== Hydrogenase maturation factor HypD (hypD) in Escherichia coli ==

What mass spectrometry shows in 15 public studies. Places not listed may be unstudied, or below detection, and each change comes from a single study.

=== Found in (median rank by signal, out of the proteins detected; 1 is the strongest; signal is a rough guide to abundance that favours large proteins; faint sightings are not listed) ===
  cultured cells (Escherichia coli with Eggerthella lenta)  rank 840 of 1300 (1 study)
  biofilm  rank 1400 of 2400 (1 study)
  cultured cells  rank 1400 of 2200 (12 studies, middle half 1200 to 1400)

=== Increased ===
  Escherichia coli ATCC 25922 grown to early stationary phase in Mueller-Hinton broth; nitroxoline-resistant mutant M10 vs wild type: 1.7-fold (n=4)
  Escherichia coli BW25113 cells grown anaerobically in LB with nitrate; tusA deletion vs wild type: 1.5-fold (n=3)

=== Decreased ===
  Escherichia coli clinical strain MS14384 cells; human serum vs RPMI medium, 2 h: 2.7-fold (n=6)
  uropathogenic Escherichia coli CFT073 cells grown in MOPS glucose minimal medium; fur deletion vs wild type, anaerobic growth: 3.8-fold (n=3)
  uropathogenic Escherichia coli CFT073 cells grown in MOPS glucose minimal medium; fur ryhB double deletion vs wild type, anaerobic growth: 1.7-fold (n=3)
  uropathogenic Escherichia coli CFT073 cells grown in MOPS glucose minimal medium; aerobic vs anaerobic growth, wild type: 30-fold (n=3)
  Escherichia coli K-12 MG1655 cells grown in MOPS glucose minimal medium; fur deletion vs wild type, anaerobic growth: 3.6-fold (n=3)
  Escherichia coli K-12 MG1655 cells grown in MOPS glucose minimal medium; aerobic vs anaerobic growth, wild type: 19-fold (n=3)
  Escherichia coli BW25113 cells grown anaerobically in LB with nitrate; 2,2'-dipyridyl (iron chelation) vs no chelator, in tusA deletion: quantified only in ΔtusA (n=3)